Title: Caenorhabditis elegans egl-45 Eukaryotic translation initiation factor 3 subunit A

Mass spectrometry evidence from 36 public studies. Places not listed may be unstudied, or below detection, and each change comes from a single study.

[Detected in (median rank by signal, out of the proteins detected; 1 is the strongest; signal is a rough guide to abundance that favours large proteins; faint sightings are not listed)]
whole animal	rank 200 of 4700 (4 studies, 170 to 240)
gonad	rank 150 of 2500 (1 study)
larva	rank 180 of 3300 (1 study)
young adult	rank 190 of 3000 (4 studies, 31 to 210)
embryo	rank 160 of 1900 (1 study)
dauer larva	rank 230 of 3100 (1 study)
L4 larva	rank 300 of 3800 (2 studies, 250 to 340)
germline	rank 130 of 720 (1 study)
whole body	rank 360 of 4900 (10 studies, middle half 280 to 560)
whole organism	rank 390 of 3800 (7 studies, 230 to 620)
whole worm	rank 260 of 1400 (1 study)
intestine	rank 350 of 2100 (1 study)
gravid adult	rank 460 of 3400 (1 study)
whole body (Caenorhabditis elegans with Salmonella enterica)	rank 200 of 320 (1 study)
adult worm	rank 570 of 2100 (1 study)

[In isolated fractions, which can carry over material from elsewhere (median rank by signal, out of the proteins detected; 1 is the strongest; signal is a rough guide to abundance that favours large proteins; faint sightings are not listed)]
L4 larva, mitochondria	rank 200 of 5900 (1 study)
whole-animal lysate, insoluble fraction	rank 150 of 2700 (1 study)
whole animal, insoluble fraction	rank 200 of 3900 (1 study)
whole animal, polysomes	rank 230 of 2900 (1 study)
larva, soluble fraction	rank 190 of 790 (1 study)
whole-animal lysate, soluble fraction	rank 550 of 4000 (1 study)

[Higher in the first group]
L3 larvae (exiting dauer) vs dauer larvae — whole daf-2(e1370) mutant Caenorhabditis elegans larvae — 1.7× (n=3)

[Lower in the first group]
day 6 vs day 0, wild type — insoluble protein aggregates from Caenorhabditis elegans — 1.5× (n=3)
added Sip1 vs no added chaperone — soluble fraction of lysate from non-synchronized hsp-17 deletion Caenorhabditis elegans heated at 37 °C — 1.6× (n=4)
added Sip1 vs no added chaperone — insoluble fraction of lysate from non-synchronized hsp-17 deletion Caenorhabditis elegans heated at 37 °C — 1.5× (n=4)
rpn-6 RNAi vs empty vector RNAi — whole day 5 adult Caenorhabditis elegans worms — 1.7× (n=3)

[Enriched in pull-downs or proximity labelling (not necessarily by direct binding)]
UV-crosslinked vs non-crosslinked oligo(dT) capture, wild type — oligo(dT) pull-downs from young adult wild-type Caenorhabditis elegans worms — 15× (n=2)
UV-crosslinked vs non-crosslinked oligo(dT) capture, vhl-1(ok161) mutant — oligo(dT) pull-downs from young adult vhl-1(ok161) mutant Caenorhabditis elegans worms — 11× (n=2)
ENDU-2::EGFP pull-down vs control pull-down — anti-GFP immunoprecipitates from Caenorhabditis elegans animals — 16× (n=2)

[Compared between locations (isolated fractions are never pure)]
gonad vs intestine, single-worm tissue — Caenorhabditis elegans — 2.2× higher (n=6)
gonad vs intestine, tissue pooled from five worms — Caenorhabditis elegans — 1.6× higher (n=4)
gonad vs intestine — Caenorhabditis elegans — 2.7× higher (n=3)